# Rattus norvegicus NADH dehydrogenase (ubiquinone) 1 beta subcomplex, 2 (Ndufb2) [B2RYU0]

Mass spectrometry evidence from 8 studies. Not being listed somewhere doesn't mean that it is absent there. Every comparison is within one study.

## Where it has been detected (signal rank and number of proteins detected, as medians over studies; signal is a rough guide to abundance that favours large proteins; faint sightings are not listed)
- heart left ventricle — rank 410 of 1800 (2 studies, 350 to 460)
- heart — rank 1400 of 3300 (4 studies, 1100 to 2600)
- left ventricle — rank 1800 of 5400 (1 study)
- left atrium — rank 2600 of 5600 (1 study)
- right atrium — rank 2600 of 5700 (1 study)
- right ventricle — rank 3300 of 5300 (1 study)

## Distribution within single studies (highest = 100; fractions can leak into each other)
- fractions of INS-1E cells: nucleus 100, membranes 12, whole 7

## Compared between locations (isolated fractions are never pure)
- Rattus norvegicus INS-1E cells; nucleus vs total lysate: 14x higher (n=3)